**Bos taurus SNRPD3, Small nuclear ribonucleoprotein Sm D3**

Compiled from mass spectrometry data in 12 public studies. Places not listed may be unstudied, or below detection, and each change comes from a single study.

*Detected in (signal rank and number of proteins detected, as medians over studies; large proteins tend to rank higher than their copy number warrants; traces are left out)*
• granulosa cells: rank 210 of 4100 (1 study)
• cumulus cells: rank 410 of 2100 (1 study)
• submandibular gland: rank 950 of 3100 (1 study)
• corpus luteum: rank 720 of 1700 (1 study)
• blastocyst: rank 820 of 2200 (2 studies, 620 to 1000)
• testis: rank 1300 of 4400 (1 study)
• anterior pituitary: rank 1200 of 3800 (1 study)
• endometrial epithelial cells: rank 1000 of 1700 (1 study)
• rumen epithelium: rank 1500 of 3000 (1 study)
• peripheral blood lymphocytes: rank 1300 of 1900 (1 study)

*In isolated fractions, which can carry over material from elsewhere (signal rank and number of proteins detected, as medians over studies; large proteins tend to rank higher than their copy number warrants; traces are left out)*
• endometrium, decellularized extracellular matrix: rank 160 of 1900 (1 study)
• ovarian cortex, decellularized extracellular matrix: rank 260 of 1900 (1 study)
• ovarian medulla, decellularized extracellular matrix: rank 310 of 2200 (1 study)
• oviduct, decellularized extracellular matrix: rank 380 of 2500 (1 study)

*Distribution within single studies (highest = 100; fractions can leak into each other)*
• endometrium decellularized extracellular matrix 100, ovarian cortex decellularized extracellular matrix 66, ovarian medulla decellularized extracellular matrix 57, oviduct decellularized extracellular matrix 43

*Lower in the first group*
• pregnancy month >7 vs month 1-2 — corpus luteum of German Fleckvieh dairy cows — 1.6x (n=8)

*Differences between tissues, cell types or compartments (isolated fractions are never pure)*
• endometrium vs oviduct — Bos taurus decellularized extracellular matrix — 2.3x higher (n=10)